Ribosomal large subunit pseudouridine synthase B (rluB) in Bacillus subtilis

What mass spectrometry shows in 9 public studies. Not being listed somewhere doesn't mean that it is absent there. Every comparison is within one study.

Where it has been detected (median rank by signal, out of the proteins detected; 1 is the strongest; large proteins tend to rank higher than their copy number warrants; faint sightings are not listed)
spores — #480 of 1500 (2 studies, 410 to 550)
cultured cells — #650 of 1700 (6 studies, 210 to 850)
pellicle biofilm — #880 of 2500 (1 study)

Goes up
ymcA deletion vs wild type, before heat shock — Bacillus subtilis cultures grown in LB medium at 37 °C — 2.6x (n=3)
ymcA deletion vs (p)ppGpp0 parent, late exponential phase — Bacillus subtilis 168 cells grown in LB — 1.8x (n=4)

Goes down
3% ethanol (60 min) vs untreated, in rsbRA/rsbS stop-codon strain — Bacillus subtilis PY79 cells with stop codons in rsbRA and rsbS and deletion of other stressosome components — 1.5x (n=3)
transition phase vs late exponential phase, wild type — Bacillus subtilis 168 cells grown in LB — 1.8x (n=4)
transition phase vs late exponential phase, ymcA deletion — Bacillus subtilis 168 cells grown in LB — 1.5x (n=4)